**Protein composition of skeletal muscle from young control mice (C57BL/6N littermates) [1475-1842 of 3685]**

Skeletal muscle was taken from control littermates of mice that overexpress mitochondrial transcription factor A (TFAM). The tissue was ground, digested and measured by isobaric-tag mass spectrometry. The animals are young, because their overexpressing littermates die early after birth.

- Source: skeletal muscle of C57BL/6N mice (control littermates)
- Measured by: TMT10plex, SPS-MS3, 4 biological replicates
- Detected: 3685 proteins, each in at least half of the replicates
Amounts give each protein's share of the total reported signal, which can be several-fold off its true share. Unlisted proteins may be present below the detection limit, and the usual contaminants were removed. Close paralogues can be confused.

| Rank | Symbol | Description | Amount (ppm) |
| --- | --- | --- | --- |
| 1475 | Rcc2 | Protein RCC2 | 54 |
| 1476 | Tmem109 | Voltage-gated monoatomic cation channel TMEM109 | 54 |
| 1477 | Mapk14 | Mitogen-activated protein kinase 14 | 54 |
| 1478 | Cdk5rap3 | CDK5 regulatory subunit-associated protein 3 | 54 |
| 1479 | Dhodh | Dihydroorotate dehydrogenase (quinone), mitochondrial | 54 |
| 1480 | Ywhab | 14-3-3 protein beta/alpha | 54 |
| 1481 | Alad | Delta-aminolevulinic acid dehydratase | 54 |
| 1482 | Copg1 | Coatomer subunit gamma-1 | 54 |
| 1483 | Lypla1 | Acyl-protein thioesterase 1 | 54 |
| 1484 | Mrpl37 | Large ribosomal subunit protein mL37 | 53 |
| 1485 | Me3 | NADP-dependent malic enzyme, mitochondrial | 53 |
| 1486 | Stat5b | Signal transducer and activator of transcription 5B | 53 |
| 1487 | Apoo | MICOS complex subunit Mic26 | 53 |
| 1488 | Ptrh2 | Peptidyl-tRNA hydrolase 2, mitochondrial | 53 |
| 1489 | Stxbp3 | Syntaxin-binding protein 3 | 53 |
| 1490 | Nqo2 | Ribosyldihydronicotinamide dehydrogenase [quinone] | 53 |
| 1491 | Btf3 | Transcription factor BTF3 | 53 |
| 1492 | Birc6 | Dual E2 ubiquitin-conjugating enzyme/E3 ubiquitin-protein ligase BIRC6 | 53 |
| 1493 | Smarca4 | SWI/SNF-related matrix-associated actin-dependent regulator of chromatin subfamily A member 4 | 53 |
| 1494 | Appl1 | DCC-interacting protein 13-alpha | 53 |
| 1495 | Coro6 | Coronin-6 | 53 |
| 1496 | Lars2 | Probable leucine--tRNA ligase, mitochondrial | 52 |
| 1497 | S100a4 | Protein S100-A4 | 52 |
| 1498 | Kpna4 | Importin subunit alpha-3 | 52 |
| 1499 | Dhdh | Trans-1,2-dihydrobenzene-1,2-diol dehydrogenase | 52 |
| 1500 | Apmap | Adipocyte plasma membrane-associated protein | 52 |
| 1501 | Nudt9 | ADP-ribose pyrophosphatase, mitochondrial | 52 |
| 1502 | Esd | S-formylglutathione hydrolase | 52 |
| 1503 | Mgll | Monoglyceride lipase | 52 |
| 1504 | Rabep1 | Rab GTPase-binding effector protein 1 | 52 |
| 1505 | Spg7 | Mitochondrial inner membrane m-AAA protease component paraplegin | 52 |
| 1506 | Smc4 | Structural maintenance of chromosomes protein 4 | 52 |
| 1507 | Stx12 | Syntaxin-12 | 52 |
| 1508 | Dnajc9 | DnaJ homolog subfamily C member 9 | 52 |
| 1509 | Rbbp9 | Serine hydrolase RBBP9 | 52 |
| 1510 | Cand1 | Cullin-associated NEDD8-dissociated protein 1 | 52 |
| 1511 | Vps13c | Intermembrane lipid transfer protein VPS13C | 52 |
| 1512 | Tom1l2 | TOM1-like protein 2 | 52 |
| 1513 | Epx | Eosinophil peroxidase | 52 |
| 1514 | Mrpl43 | Large ribosomal subunit protein mL43 | 52 |
| 1515 | Capg | Macrophage-capping protein | 52 |
| 1516 | Niban1 | Protein Niban 1 | 52 |
| 1517 | Eif2b5 | Translation initiation factor eIF2B subunit epsilon | 52 |
| 1518 | Gfpt1 | Glutamine--fructose-6-phosphate aminotransferase [isomerizing] 1 | 51 |
| 1519 | Pepd | Xaa-Pro dipeptidase | 51 |
| 1520 | Fbln5 | Fibulin-5 | 51 |
| 1521 | Kras | GTPase KRas | 51 |
| 1522 | Cnn2 | Calponin-2 | 51 |
| 1523 | Mrps30 | Large ribosomal subunit protein mL65 | 51 |
| 1524 | Rala | Ras-related protein Ral-A | 51 |
| 1525 | Grsf1 | G-rich sequence factor 1 | 51 |
| 1526 | Coq10a | Coenzyme Q-binding protein COQ10 homolog B, mitochondrial | 51 |
| 1527 | Hmox2 | Heme oxygenase 2 | 51 |
| 1528 | Anxa7 | Annexin A7 | 51 |
| 1529 | Rprd1b | Regulation of nuclear pre-mRNA domain-containing protein 1B | 50 |
| 1530 | Edc4 | Enhancer of mRNA-decapping protein 4 | 50 |
| 1531 | Aimp2 | Aminoacyl tRNA synthase complex-interacting multifunctional protein 2 | 50 |
| 1532 | Actl6a | Actin-like protein 6A | 50 |
| 1533 | Rad54l2 | Helicase ARIP4 | 50 |
| 1534 | Fetub | Fetuin-B | 50 |
| 1535 | Acadsb | Short/branched chain specific acyl-CoA dehydrogenase, mitochondrial | 50 |
| 1536 | Sar1a | Small COPII coat GTPase SAR1A | 50 |
| 1537 | Ube3a | Ubiquitin-protein ligase E3A | 50 |
| 1538 | Rnps1 | RNA-binding protein with serine-rich domain 1 | 50 |
| 1539 | Spag7 | Sperm-associated antigen 7 | 50 |
| 1540 | Pcyox1 | Prenylcysteine oxidase 1 | 50 |
| 1541 | Srm | Spermidine synthase | 50 |
| 1542 | Akt2 | RAC-beta serine/threonine-protein kinase | 50 |
| 1543 | Sec62 | Translocation protein SEC62 | 50 |
| 1544 | Rap1gds1 | Rap1 GTPase-GDP dissociation stimulator 1 | 50 |
| 1545 | Lgals3 | Galectin-3 | 50 |
| 1546 | Gphn | Gephyrin | 50 |
| 1547 | Nudcd2 | NudC domain-containing protein 2 | 50 |
| 1548 | Cpa3 | Mast cell carboxypeptidase A | 50 |
| 1549 | Fkbp2 | Peptidyl-prolyl cis-trans isomerase FKBP2 | 50 |
| 1550 | Gpcpd1 | Glycerophosphocholine phosphodiesterase GPCPD1 | 50 |
| 1551 | Abcb7 | Iron-sulfur clusters transporter ABCB7, mitochondrial | 50 |
| 1552 | Lsm6 | U6 snRNA-associated Sm-like protein LSm6 | 50 |
| 1553 | Prorsd1 | Prolyl-tRNA synthetase associated domain-containing protein 1 | 49 |
| 1554 | Arhgap1 | Rho GTPase-activating protein 1 | 49 |
| 1555 | Mtm1 | Myotubularin | 49 |
| 1556 | Ppp3cb | Serine/threonine-protein phosphatase 2B catalytic subunit beta isoform | 49 |
| 1557 | Hip1 | Huntingtin-interacting protein 1 | 49 |
| 1558 | Ergic1 | Endoplasmic reticulum-Golgi intermediate compartment protein 1 | 49 |
| 1559 | Abraxas2 | BRISC complex subunit Abraxas 2 | 49 |
| 1560 | Adprh | ADP-ribosylhydrolase ARH1 | 49 |
| 1561 | Akap1 | A-kinase anchor protein 1, mitochondrial | 49 |
| 1562 | Prkag1 | 5'-AMP-activated protein kinase subunit gamma-1 | 49 |
| 1563 | Chad | Chondroadherin | 49 |
| 1564 | Eps15l1 | Epidermal growth factor receptor substrate 15-like 1 | 48 |
| 1565 | Fbxo40 | F-box only protein 40 | 48 |
| 1566 | Setd3 | Actin-histidine N-methyltransferase | 48 |
| 1567 | Dhrs7c | Dehydrogenase/reductase SDR family member 7C | 48 |
| 1568 | Prmt5 | Protein arginine N-methyltransferase 5 | 48 |
| 1569 | Fkbp9 | Peptidyl-prolyl cis-trans isomerase FKBP9 | 48 |
| 1570 | Eif1 | Eukaryotic translation initiation factor 1 | 48 |
| 1571 | Timm9 | Mitochondrial import inner membrane translocase subunit Tim9 | 48 |
| 1572 | Micos13 | MICOS complex subunit MIC13 | 48 |
| 1573 | Magoh/Magohb | Protein mago nashi homolog | 48 |
| 1574 | Cert1 | Ceramide transfer protein | 48 |
| 1575 | Dbn1 | Drebrin | 48 |
| 1576 | Atp6v1d | V-type proton ATPase subunit D | 48 |
| 1577 | Cdkn1b | Cyclin-dependent kinase inhibitor 1B | 48 |
| 1578 | Ppp1r12c | Protein phosphatase 1 regulatory subunit 12C | 48 |
| 1579 | Pdcd6 | Programmed cell death protein 6 | 48 |
| 1580 | Kif1b | Kinesin-like protein KIF1B | 48 |
| 1581 | Polr2b | DNA-directed RNA polymerase II subunit RPB2 | 48 |
| 1582 | Glrx | Glutaredoxin-1 | 47 |
| 1583 | Bckdk | Branched-chain alpha-ketoacid dehydrogenase kinase | 47 |
| 1584 | Akt1s1 | Proline-rich AKT1 substrate 1 | 47 |
| 1585 | Denr | Density-regulated protein | 47 |
| 1586 | Polr2a | DNA-directed RNA polymerase II subunit RPB1 | 47 |
| 1587 | Sdf2 | Stromal cell-derived factor 2 | 47 |
| 1588 | Lsm12 | Protein LSM12 | 47 |
| 1589 | Ccdc22 | Coiled-coil domain-containing protein 22 | 47 |
| 1590 | Mcts1 | Malignant T-cell-amplified sequence 1 | 47 |
| 1591 | Ndufa3 | NADH dehydrogenase [ubiquinone] 1 alpha subcomplex subunit 3 | 47 |
| 1592 | Hdgfl2 | Hepatoma-derived growth factor-related protein 2 | 47 |
| 1593 | Celf2 | CUGBP, Elav-like family member 2 | 47 |
| 1594 | Atp2b3 | Calcium-transporting ATPase | 47 |
| 1595 | Ipo5 | Importin-5 | 47 |
| 1596 | Micu2 | Calcium uptake protein 2, mitochondrial | 47 |
| 1597 | Gna13 | Guanine nucleotide-binding protein subunit alpha-13 | 47 |
| 1598 | Prpf6 | Pre-mRNA-processing factor 6 | 47 |
| 1599 | Atl3 | Atlastin-3 | 47 |
| 1600 | Sgca | Alpha-sarcoglycan | 47 |
| 1601 | Uros | Uroporphyrinogen-III synthase | 47 |
| 1602 | Pip4k2b | Phosphatidylinositol 5-phosphate 4-kinase type-2 beta | 47 |
| 1603 | Arpin | Arpin | 47 |
| 1604 | Col11a2 | Collagen alpha-2(XI) chain | 47 |
| 1605 | Myh7b | Myosin-7B | 47 |
| 1606 | Pdk2 | [Pyruvate dehydrogenase (acetyl-transferring)] kinase isozyme 2, mitochondrial | 47 |
| 1607 | Ewsr1 | RNA-binding protein EWS | 47 |
| 1608 | Clic4 | Chloride intracellular channel protein 4 | 47 |
| 1609 | Dis3l2 | DIS3-like exonuclease 2 | 46 |
| 1610 | Snrpa | U1 small nuclear ribonucleoprotein A | 46 |
| 1611 | Mrpl23 | Large ribosomal subunit protein uL23m | 46 |
| 1612 | Pin1 | Peptidyl-prolyl cis-trans isomerase NIMA-interacting 1 | 46 |
| 1613 | Rilp | Rab-interacting lysosomal protein | 46 |
| 1614 | Higd1a | HIG1 domain family member 1A, mitochondrial | 46 |
| 1615 | Nenf | Neudesin | 46 |
| 1616 | Mapk8ip3 | C-Jun-amino-terminal kinase-interacting protein 3 | 46 |
| 1617 | Chp1 | Calcineurin B homologous protein 1 | 46 |
| 1618 | Nt5c | 5'(3')-deoxyribonucleotidase, cytosolic type | 46 |
| 1619 | Endog | Endonuclease G, mitochondrial | 46 |
| 1620 | Tnn | Tenascin-N | 46 |
| 1621 | Mcu | Calcium uniporter protein, mitochondrial | 46 |
| 1622 | Mrpl39 | Large ribosomal subunit protein mL39 | 46 |
| 1623 | Bcat2 | Branched-chain-amino-acid aminotransferase, mitochondrial | 46 |
| 1624 | Ptpa | Serine/threonine-protein phosphatase 2A activator | 46 |
| 1625 | Mrpl41 | Large ribosomal subunit protein mL41 | 46 |
| 1626 | Anp32b | Acidic leucine-rich nuclear phosphoprotein 32 family member B | 46 |
| 1627 | Ppp1r8 | Nuclear inhibitor of protein phosphatase 1 | 46 |
| 1628 | Dctn4 | Dynactin subunit 4 | 46 |
| 1629 | Gtf2f2 | General transcription factor IIF subunit 2 | 46 |
| 1630 | Ccdc43 | Coiled-coil domain-containing protein 43 | 46 |
| 1631 | Mark3 | MAP/microtubule affinity-regulating kinase 3 | 46 |
| 1632 | Pds5b | Sister chromatid cohesion protein PDS5 homolog B | 46 |
| 1633 | Tango2 | Transport and Golgi organization 2 homolog | 46 |
| 1634 | Rdh14 | Retinol dehydrogenase 14 | 45 |
| 1635 | Aldoart2 | Fructose-bisphosphate aldolase | 45 |
| 1636 | Ddx6 | Probable ATP-dependent RNA helicase DDX6 | 45 |
| 1637 | Ptcd3 | Small ribosomal subunit protein mS39 | 45 |
| 1638 | Rbbp7 | Histone-binding protein RBBP7 | 45 |
| 1639 | Prkcq | Protein kinase C theta type | 45 |
| 1640 | Rcc1 | Regulator of chromosome condensation | 45 |
| 1641 | Mff | Mitochondrial fission factor | 45 |
| 1642 | Slc12a2 | Solute carrier family 12 member 2 | 45 |
| 1643 | Dnpep | Aspartyl aminopeptidase | 45 |
| 1644 | Tax1bp3 | Tax1-binding protein 3 | 45 |
| 1645 | Ap2a2 | AP-2 complex subunit alpha-2 | 45 |
| 1646 | Aebp1 | Adipocyte enhancer-binding protein 1 | 45 |
| 1647 | Skt | Sickle tail protein | 45 |
| 1648 | Psmb3 | Proteasome subunit beta type-3 | 45 |
| 1649 | Cxxc1 | CXXC-type zinc finger protein 1 | 44 |
| 1650 | Naxd | ATP-dependent (S)-NAD(P)H-hydrate dehydratase | 44 |
| 1651 | P4ha2 | Prolyl 4-hydroxylase subunit alpha-2 | 44 |
| 1652 | Vasp | Vasodilator-stimulated phosphoprotein | 44 |
| 1653 | Exoc4 | Exocyst complex component 4 | 44 |
| 1654 | Map7d1 | MAP7 domain-containing protein 1 | 44 |
| 1655 | Txn2 | Thioredoxin, mitochondrial | 44 |
| 1656 | Mapk12 | Mitogen-activated protein kinase 12 | 44 |
| 1657 | Pm20d2 | Xaa-Arg dipeptidase | 44 |
| 1658 | Rnf123 | E3 ubiquitin-protein ligase RNF123 | 44 |
| 1659 | Sri | Sorcin | 44 |
| 1660 | Ddx3y | ATP-dependent RNA helicase DDX3Y | 44 |
| 1661 | Ntpcr | Cancer-related nucleoside-triphosphatase homolog | 44 |
| 1662 | Capza1 | F-actin-capping protein subunit alpha-1 | 44 |
| 1663 | Washc2 | WASH complex subunit 2 | 43 |
| 1664 | Tmed4 | Transmembrane emp24 domain-containing protein 4 | 43 |
| 1665 | Szrd1 | SUZ RNA-binding domain-containing | 43 |
| 1666 | Ptgfrn | Prostaglandin F2 receptor negative regulator | 43 |
| 1667 | Arl3 | ADP-ribosylation factor-like protein 3 | 43 |
| 1668 | Slc27a1 | Long-chain fatty acid transport protein 1 | 43 |
| 1669 | Psmd5 | 26S proteasome non-ATPase regulatory subunit 5 | 43 |
| 1670 | Aip | AH receptor-interacting protein | 43 |
| 1671 | Nfic | Nuclear factor 1 C-type | 43 |
| 1672 | Dohh | Deoxyhypusine hydroxylase | 43 |
| 1673 | Abi3bp | ABI family member 3 binding protein | 43 |
| 1674 | Dap3 | Small ribosomal subunit protein mS29 | 43 |
| 1675 | Dyrk1a | Dual specificity tyrosine-phosphorylation-regulated kinase 1A | 43 |
| 1676 | Dcakd | Dephospho-CoA kinase domain-containing protein | 43 |
| 1677 | Ywhaq | 14-3-3 protein theta | 43 |
| 1678 | Cox16 | Cytochrome c oxidase assembly protein COX16 homolog, mitochondrial | 43 |
| 1679 | Srsf6 | Serine/arginine-rich splicing factor 6 | 43 |
| 1680 | Clic5 | Chloride intracellular channel protein 5 | 43 |
| 1681 | Dynll1 | Dynein light chain 1, cytoplasmic | 43 |
| 1682 | Tceal5/Tceal3 | Transcription elongation factor A protein-like 5 | 43 |
| 1683 | Ppp1r1a | Protein phosphatase 1 regulatory subunit 1A | 43 |
| 1684 | Fhod1 | FH1/FH2 domain-containing protein 1 | 42 |
| 1685 | Scfd1 | Sec1 family domain-containing protein 1 | 42 |
| 1686 | Pdpk1 | 3-phosphoinositide-dependent protein kinase 1 | 42 |
| 1687 | Mmrn2 | Multimerin-2 | 42 |
| 1688 | Ppp6r3 | Serine/threonine-protein phosphatase 6 regulatory subunit 3 | 42 |
| 1689 | Rps27a | Ubiquitin-ribosomal protein eS31 fusion protein | 42 |
| 1690 | Ndufaf3 | NADH dehydrogenase [ubiquinone] 1 alpha subcomplex assembly factor 3 | 42 |
| 1691 | Cd34 | Hematopoietic progenitor cell antigen CD34 | 42 |
| 1692 | Stat3 | Signal transducer and activator of transcription 3 | 42 |
| 1693 | Nolc1 | Nucleolar and coiled-body phosphoprotein 1 | 42 |
| 1694 | Mkrn2 | E3 ubiquitin-protein ligase makorin-2 | 42 |
| 1695 | Nudt22 | Uridine diphosphate glucose pyrophosphatase NUDT22 | 41 |
| 1696 | Sorbs3 | Vinexin | 41 |
| 1697 | Kpna1 | Importin subunit alpha-5 | 41 |
| 1698 | Isoc1 | Isochorismatase domain-containing protein 1 | 41 |
| 1699 | Atp5mg | ATP synthase F(0) complex subunit g, mitochondrial | 41 |
| 1700 | Rps6kb2 | Ribosomal protein S6 kinase beta-2 | 41 |
| 1701 | Isca1 | Iron-sulfur cluster assembly 1 homolog, mitochondrial | 41 |
| 1702 | Rab5b | Ras-related protein Rab-5B | 41 |
| 1703 | Fahd2a | Oxaloacetate tautomerase Fahd2a, mitochondrial | 41 |
| 1704 | Ebna1bp2 | Probable rRNA-processing protein EBP2 | 41 |
| 1705 | Hspb8 | Heat shock protein beta-8 | 41 |
| 1706 | Ncam1 | Neural cell adhesion molecule 1 | 41 |
| 1707 | Ptges3 | Prostaglandin E synthase 3 | 41 |
| 1708 | Sbk2 | Serine/threonine-protein kinase SBK2 | 41 |
| 1709 | Dcun1d2 | DCN1-like protein 2 | 41 |
| 1710 | Rufy1 | RUN and FYVE domain-containing protein 1 | 41 |
| 1711 | Cavin3 | Caveolae-associated protein 3 | 41 |
| 1712 | Mrpl2 | Large ribosomal subunit protein uL2m | 40 |
| 1713 | Nucks1 | Nuclear ubiquitous casein and cyclin-dependent kinase substrate 1 | 40 |
| 1714 | Vps35 | Vacuolar protein sorting-associated protein 35 | 40 |
| 1715 | Emc7 | Endoplasmic reticulum membrane protein complex subunit 7 | 40 |
| 1716 | Sart3 | Spliceosome associated factor 3, U4/U6 recycling protein | 40 |
| 1717 | Ecsit | Evolutionarily conserved signaling intermediate in Toll pathway, mitochondrial | 40 |
| 1718 | Acacb | Acetyl-CoA carboxylase 2 | 40 |
| 1719 | Emd | Emerin | 40 |
| 1720 | Cnot1 | CCR4-NOT transcription complex subunit 1 | 40 |
| 1721 | Mtrex | Exosome RNA helicase MTR4 | 40 |
| 1722 | Ltbp4 | Latent transforming growth factor beta binding protein 4 | 40 |
| 1723 | Rpl37 | Large ribosomal subunit protein eL37 | 40 |
| 1724 | Twf2 | Twinfilin-2 | 40 |
| 1725 | Dock7 | Dedicator of cytokinesis protein 7 | 40 |
| 1726 | Sar1b | Small COPII coat GTPase SAR1B | 40 |
| 1727 | Cwc15 | Spliceosome-associated protein CWC15 homolog | 40 |
| 1728 | Ogt | UDP-N-acetylglucosamine--peptide N-acetylglucosaminyltransferase 110 kDa subunit | 40 |
| 1729 | Tomm40 | Mitochondrial import receptor subunit TOM40 homolog | 40 |
| 1730 | Ksr1 | Kinase suppressor of Ras 1 | 40 |
| 1731 | Faf1 | FAS-associated factor 1 | 40 |
| 1732 | Emc3 | ER membrane protein complex subunit 3 | 40 |
| 1733 | Uqcc3 | Ubiquinol-cytochrome-c reductase complex assembly factor 3 | 40 |
| 1734 | Nup153 | Nuclear pore complex protein Nup153 | 40 |
| 1735 | Gigyf2 | GRB10-interacting GYF protein 2 | 40 |
| 1736 | Ublcp1 | Ubiquitin-like domain-containing CTD phosphatase 1 | 40 |
| 1737 | Mrps5 | Small ribosomal subunit protein uS5m | 39 |
| 1738 | Ntmt1 | N-terminal Xaa-Pro-Lys N-methyltransferase 1 | 39 |
| 1739 | Gnb2 | Guanine nucleotide-binding protein G(I)/G(S)/G(T) subunit beta-2 | 39 |
| 1740 | Slc25a20 | Mitochondrial carnitine/acylcarnitine carrier protein | 39 |
| 1741 | Coa6 | Cytochrome c oxidase assembly factor 6 homolog | 39 |
| 1742 | Lin7c | Protein lin-7 homolog C | 39 |
| 1743 | Arhgap17 | Rho GTPase-activating protein 17 | 39 |
| 1744 | Arfip1 | Arfaptin-1 | 39 |
| 1745 | Slc25a24 | Mitochondrial adenyl nucleotide antiporter SLC25A24 | 39 |
| 1746 | Hbs1l | HBS1-like protein | 39 |
| 1747 | Mcur1 | Mitochondrial calcium uniporter regulator 1 | 39 |
| 1748 | Mcam | Cell surface glycoprotein MUC18 | 39 |
| 1749 | Dkc1 | H/ACA ribonucleoprotein complex subunit DKC1 | 39 |
| 1750 | Agpat3 | 1-acyl-sn-glycerol-3-phosphate acyltransferase gamma | 39 |
| 1751 | Sgcg | Gamma-sarcoglycan | 39 |
| 1752 | Rnmt | mRNA cap guanine-N(7) methyltransferase | 39 |
| 1753 | Nckap1 | Nck-associated protein 1 | 39 |
| 1754 | Zmpste24 | CAAX prenyl protease 1 homolog | 39 |
| 1755 | Ptgr3 | Prostaglandin reductase-3 | 38 |
| 1756 | Clns1a | Methylosome subunit pICln | 38 |
| 1757 | Uba6 | Ubiquitin-like modifier-activating enzyme 6 | 38 |
| 1758 | Rps27l | Small ribosomal subunit protein eS27-like | 38 |
| 1759 | Kank3 | KN motif and ankyrin repeat domain-containing protein 3 | 38 |
| 1760 | Upf2 | Regulator of nonsense transcripts 2 | 38 |
| 1761 | Sephs1 | Selenide, water dikinase 1 | 38 |
| 1762 | Micu1 | Calcium uptake protein 1, mitochondrial | 38 |
| 1763 | Pdk4 | [Pyruvate dehydrogenase (acetyl-transferring)] kinase isozyme 4, mitochondrial | 38 |
| 1764 | Psmd8 | 26S proteasome non-ATPase regulatory subunit 8 | 38 |
| 1765 | Ndrg1 | Protein NDRG1 | 38 |
| 1766 | Alkbh3 | Alpha-ketoglutarate-dependent dioxygenase alkB homolog 3 | 38 |
| 1767 | Rnpep | Aminopeptidase B | 38 |
| 1768 | Timm50 | Mitochondrial import inner membrane translocase subunit TIM50 | 38 |
| 1769 | Setd7 | Histone-lysine N-methyltransferase SETD7 | 38 |
| 1770 | Lzic | Protein LZIC | 38 |
| 1771 | Efhd2 | EF-hand domain-containing protein D2 | 38 |
| 1772 | Prepl | Prolyl endopeptidase-like | 38 |
| 1773 | Arf5 | ADP-ribosylation factor 5 | 38 |
| 1774 | Poldip3 | Polymerase delta-interacting protein 3 | 38 |
| 1775 | Ccdc9 | Coiled-coil domain-containing protein 9 | 38 |
| 1776 | Cope | Coatomer subunit epsilon | 38 |
| 1777 | Cpne1 | Copine-1 | 38 |
| 1778 | Hnrnph3 | Heterogeneous nuclear ribonucleoprotein H3 | 38 |
| 1779 | Fam114a2 | Protein FAM114A2 | 38 |
| 1780 | Sra1 | Steroid receptor RNA activator 1 | 38 |
| 1781 | Gosr2 | Golgi SNAP receptor complex member 2 | 38 |
| 1782 | Erp44 | Endoplasmic reticulum resident protein 44 | 37 |
| 1783 | Sh3pxd2b | SH3 and PX domain-containing protein 2B | 37 |
| 1784 | Fndc1 | Fibronectin type III domain-containing protein 1 | 37 |
| 1785 | Spast | Spastin | 37 |
| 1786 | Prp4k | Serine/threonine-protein kinase PRP4 homolog | 37 |
| 1787 | Ethe1 | Persulfide dioxygenase ETHE1, mitochondrial | 37 |
| 1788 | Lnpk | Endoplasmic reticulum junction formation protein lunapark | 37 |
| 1789 | Comp | Cartilage oligomeric matrix protein | 37 |
| 1790 | Cpq | Carboxypeptidase Q | 37 |
| 1791 | Samhd1 | Deoxynucleoside triphosphate triphosphohydrolase SAMHD1 | 37 |
| 1792 | Rad23a | UV excision repair protein RAD23 homolog A | 37 |
| 1793 | Ubac1 | Ubiquitin-associated domain-containing protein 1 | 37 |
| 1794 | Lnpep | Leucyl-cystinyl aminopeptidase | 37 |
| 1795 | Tsc22d2 | TSC22 domain family protein 2 | 37 |
| 1796 | Mrps6 | Small ribosomal subunit protein bS6m | 37 |
| 1797 | Limd1 | LIM domain-containing protein 1 | 37 |
| 1798 | Arglu1 | Arginine and glutamate-rich protein 1 | 37 |
| 1799 | Zbtb1 | Zinc finger and BTB domain-containing protein 1 | 37 |
| 1800 | Map3k20 | Mitogen-activated protein kinase kinase kinase 20 | 37 |
| 1801 | Ttll12 | Tubulin--tyrosine ligase-like protein 12 | 37 |
| 1802 | Dnm1 | Dynamin-1 | 37 |
| 1803 | Eif2b2 | Translation initiation factor eIF2B subunit beta | 37 |
| 1804 | Phldb1 | Pleckstrin homology-like domain family B member 1 | 37 |
| 1805 | Tubb3 | Tubulin beta-3 chain | 37 |
| 1806 | Cfd | Complement factor D | 37 |
| 1807 | Ube2g1 | Ubiquitin-conjugating enzyme E2 G1 | 36 |
| 1808 | Tsnax | Translin-associated protein X | 36 |
| 1809 | Hdhd2 | Haloacid dehalogenase-like hydrolase domain-containing protein 2 | 36 |
| 1810 | Exoc8 | Exocyst complex component 8 | 36 |
| 1811 | Nub1 | NEDD8 ultimate buster 1 | 36 |
| 1812 | Mrps26 | Small ribosomal subunit protein mS26 | 36 |
| 1813 | Lypla2 | Acyl-protein thioesterase 2 | 36 |
| 1814 | Vps29 | Vacuolar protein sorting-associated protein 29 | 36 |
| 1815 | Ppp2r5e | Serine/threonine-protein phosphatase 2A 56 kDa regulatory subunit epsilon isoform | 36 |
| 1816 | Cul1 | Cullin-1 | 36 |
| 1817 | Hnrnpll | Heterogeneous nuclear ribonucleoprotein L-like | 36 |
| 1818 | Slc3a2 | Amino acid transporter heavy chain SLC3A2 | 36 |
| 1819 | Selenbp1 | Methanethiol oxidase | 36 |
| 1820 | Naa25 | N-alpha-acetyltransferase 25, NatB auxiliary subunit | 36 |
| 1821 | Gpx3 | Glutathione peroxidase 3 | 36 |
| 1822 | Vwa1 | von Willebrand factor A domain-containing protein 1 | 36 |
| 1823 | Rasip1 | Ras-interacting protein 1 | 36 |
| 1824 | Zfand6 | AN1-type zinc finger protein 6 | 35 |
| 1825 | Tcea3 | Transcription elongation factor A protein 3 | 35 |
| 1826 | Ppfibp1 | Liprin-beta-1 | 35 |
| 1827 | Rbm26 | RNA-binding protein 26 | 35 |
| 1828 | Acot7 | Cytosolic acyl coenzyme A thioester hydrolase | 35 |
| 1829 | Atg3 | Ubiquitin-like-conjugating enzyme ATG3 | 35 |
| 1830 | Cdnf | Cerebral dopamine neurotrophic factor | 35 |
| 1831 | Pgm2 | Phosphopentomutase | 35 |
| 1832 | Hspa12b | Heat shock 70 kDa protein 12B | 35 |
| 1833 | Bccip | BRCA2 and CDKN1A-interacting protein | 35 |
| 1834 | Mical3 | [F-actin]-monooxygenase MICAL3 | 35 |
| 1835 | Stub1 | E3 ubiquitin-protein ligase CHIP | 35 |
| 1836 | Tbc1d10b | TBC1 domain family member 10B | 35 |
| 1837 | Smchd1 | Structural maintenance of chromosomes flexible hinge domain-containing protein 1 | 35 |
| 1838 | Cbr4 | 3-oxoacyl-[acyl-carrier-protein] reductase | 35 |
| 1839 | Reep1 | Receptor expression-enhancing protein 1 | 35 |
| 1840 | Fmr1 | Fragile X messenger ribonucleoprotein 1 | 35 |
| 1841 | Gabarapl2 | Gamma-aminobutyric acid receptor-associated protein-like 2 | 35 |
| 1842 | Prkacb | cAMP-dependent protein kinase catalytic subunit beta | 35 |